# 6-phosphofructo-2-kinase/fructose-2,6-bisphosphatase 1 (Pfkfb1), Mus musculus

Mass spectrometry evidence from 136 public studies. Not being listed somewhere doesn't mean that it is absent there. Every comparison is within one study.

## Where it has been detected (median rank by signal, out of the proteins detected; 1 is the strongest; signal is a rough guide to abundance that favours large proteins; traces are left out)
• hepatocytes	no. 970 of 7600 (3 studies, 860 to 2600)
• soleus muscle	no. 1100 of 4800 (5 studies, 900 to 2100)
• rectus femoris muscle	no. 880 of 2700 (1 study)
• gastrocnemius muscle	no. 1100 of 3400 (5 studies, 770 to 1400)
• muscle	no. 1100 of 3500 (1 study)
• liver	no. 1400 of 4900 (82 studies, middle half 1100 to 1700)
• diaphragm	no. 1700 of 6100 (1 study)
• triceps brachii muscle	no. 990 of 2000 (1 study)
• quadriceps muscle	no. 1300 of 3100 (3 studies, 930 to 1500)
• adipose tissue	no. 2000 of 6500 (1 study)
• skeletal muscle	no. 1400 of 3200 (13 studies, middle half 1000 to 1600)
• subcutaneous adipose tissue	no. 2400 of 8700 (1 study)
• tibialis anterior muscle	no. 1200 of 2000 (3 studies, 1100 to 1200)
• primary hepatocytes	no. 1900 of 4900 (2 studies, 1200 to 2600)
• right ventricle	no. 1900 of 4900 (3 studies, 1700 to 2800)
• visceral adipose tissue	no. 2800 of 8700 (1 study)
• brown adipose tissue	no. 2200 of 4700 (8 studies, middle half 1600 to 2600)
• fetal liver HSPCs	no. 2000 of 3800 (1 study)
• heart	no. 2300 of 5200 (8 studies, middle half 1900 to 3100)
• gonadal adipose tissue	no. 3000 of 6400 (1 study)
• muscle-tendon junction	no. 2300 of 3400 (1 study)
• epididymal white adipose tissue	no. 3000 of 4800 (3 studies, 3000 to 3300)
• subcutaneous white adipose tissue	no. 3400 of 6100 (3 studies, 1600 to 3900)
• cerebral cortex	no. 3500 of 6300 (1 study)
• left ventricle	no. 3100 of 4900 (3 studies, 3000 to 3200)
• bone marrow	no. 3800 of 6200 (1 study)
• embryonic stem cells	no. 3700 of 5600 (1 study)
• T cells	no. 4900 of 7400 (1 study)

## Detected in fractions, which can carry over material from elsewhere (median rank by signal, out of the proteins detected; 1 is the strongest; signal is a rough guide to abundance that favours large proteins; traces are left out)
• gastrocnemius muscle, soluble fraction	no. 390 of 4300 (1 study)
• liver, extracellular matrix	no. 420 of 2800 (1 study)
• liver, post-nuclear supernatant	no. 770 of 3800 (1 study)
• liver, cytoplasm	no. 1700 of 6600 (1 study)

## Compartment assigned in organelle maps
• cytoplasm	liver

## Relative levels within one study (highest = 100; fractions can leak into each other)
• right ventricle 100, left ventricle 37, left atrium 24
• liver 100, kidney 23, brain 18
• liver 100, brain 16, kidney 14
• skeletal muscle 100, liver 71, gonadal adipose tissue 54, subcutaneous white adipose tissue 43, down to spleen 14

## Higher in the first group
• left ventricle of male C57BL/6J mice | old (20 months) vs young (3 months) | 1.9× (n=5)
• liver of mice | HPRT1 DsiRNA lipid nanoparticles vs no lipid nanoparticles, wild type | 1.8× (n=3)
• liver of C57BL/6J mice | 4 weeks vs 1 week of age | 2.4× (n=10)
• liver of female Lal-/- (lysosomal acid lipase-deficient) mice | lanifibranor (30 mg/kg, 21 days) vs vehicle | 1.8× (n=4)
• cytoplasmic fraction of livers from 3-month-old C57BL/6 mice | hepatocyte Atg7 knockout with p62 S351A vs control | 2.9×
• mouse macrophages in culture | Neisseria OMVs (50 µg/mL, 24 h) vs PBS | 1.6× (n=3)
• subcutaneous white adipose tissue of male C57BL/6J mice | cold (5 °C) vs thermoneutral (30 °C), 3 weeks | 1.6× (n=5)

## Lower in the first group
• interscapular brown adipose tissue of mice | high-fat diet vs normal chow diet | 1.5× (n=4)
• gastrocnemius muscle of adult male mice | COX10 knockout vs wild type | 1.8× (n=3)
• NP-40 soluble fraction of left ventricles of 14-17 week old mice | Rbm20 P635L knock-in vs wild type | 1.6× (n=6)
• NP-40 soluble fraction of left ventricles of 14-17 week old mice | Rbm20 R636Q knock-in vs wild type | 2.1× (n=6)
• left ventricle of old male C57BL/6JArc mice | polypharmacy vs control, old males | 1.9× (n=7)
• liver tissue of adult male C57BL/6N mice on a high-fat diet | IMT vs vehicle, both on a high-fat diet | 2.4× (n=3)
• liver of adult male C57BL/6J mice | high-fat diet alternating with ketogenic diet vs high-fat diet alone | 2.5× (n=2)
• livers of adult female mice after 24 h fasting | hepatocyte Tsc1 knockout with RagA GTP vs wild type | 1.7× (n=4)
• liver of mice | liver-specific Lonp1 knockout vs wild type | 1.8× (n=3)
• liver of mice | long-acting glucagon analogue vs vehicle, chow diet | 4.8× (n=4)
• right ventricle of mice | Pkp2 conditional knockout vs control | 1.7× (n=5)

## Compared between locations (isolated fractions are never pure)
• Mus musculus nuclear extract | kidney vs liver, ZT4 | 11× lower (n=3)
• Mus musculus nuclear extract | kidney vs liver, ZT7 | 22× lower (n=3)
• Mus musculus nuclear extract | kidney vs liver, ZT10 | 23× lower (n=3)
• hepatocytes sorted by CD73 and E-cadherin from mouse liver | lobule layer 8 vs lobule layer 1 | 6.9× lower (n=5)
• Mus musculus | liver vs brain | 5.4× higher (n=2)
• Mus musculus | liver vs brain | 6.3× higher (n=2)

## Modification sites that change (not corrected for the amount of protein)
• S33 phosphorylation (P70266): mouse 3T3-L1 adipocytes differentiated in culture | TNF vs untreated, both insulin-stimulated | 5.7× lower (n=4)